== FOXRED1, FAD dependent oxidoreductase domain containing 1, Sus scrofa ==

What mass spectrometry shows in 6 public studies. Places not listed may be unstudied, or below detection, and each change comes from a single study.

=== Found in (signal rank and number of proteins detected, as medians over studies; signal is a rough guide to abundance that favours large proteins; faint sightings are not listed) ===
- liver	#2000 of 5600 (1 study)
- anterior pituitary cells	#2300 of 6400 (1 study)
- cecum	#1900 of 3500 (1 study)
- distal colon	#2200 of 3200 (1 study)
- pancreatic ductal organoids	#4200 of 8300 (1 study)
- left atrium	#3400 of 5200 (1 study)
- right atrium	#3400 of 5200 (1 study)
- right ventricle	#3400 of 5000 (1 study)
- left ventricle	#3400 of 5000 (1 study)

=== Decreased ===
- backfat of Ningxiang barrow pigs; 240 days vs 60 days of age: 1.4x (n=3)